ANKRD13A Ankyrin repeat domain 13A, Sus scrofa

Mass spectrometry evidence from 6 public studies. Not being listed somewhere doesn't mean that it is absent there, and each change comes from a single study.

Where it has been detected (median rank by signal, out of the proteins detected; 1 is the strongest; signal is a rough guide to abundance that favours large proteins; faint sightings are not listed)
* duodenum  no. 1200 of 3500 (1 study)
* cecum  no. 1200 of 3500 (1 study)
* stomach pylorus  no. 1400 of 3000 (1 study)
* distal colon  no. 1600 of 3200 (1 study)
* pituitary gland  no. 2600 of 6400 (1 study)
* lung  no. 3000 of 6100 (1 study)
* jejunum  no. 2300 of 3500 (1 study)
* left atrium  no. 3500 of 5200 (1 study)
* pancreas  no. 4300 of 6900 (1 study)
* pancreatic ductal organoids  no. 5200 of 8300 (1 study)